ligA DNA ligase, Streptomyces albus

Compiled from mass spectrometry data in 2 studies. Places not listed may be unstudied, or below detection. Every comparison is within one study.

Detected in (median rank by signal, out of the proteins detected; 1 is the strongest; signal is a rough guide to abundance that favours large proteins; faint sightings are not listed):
- cultured cells  rank 540 of 1800 (2 studies, 310 to 760)

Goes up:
- Streptomyces albus cultures grown in test tubes for 1 day; 1 copy of CYP119 vs control strain without CYP119: 6.2× (n=6)
- Streptomyces albus cultures grown in test tubes for 1 day; 3 copies of CYP119 vs control strain without CYP119: 6.7× (n=6)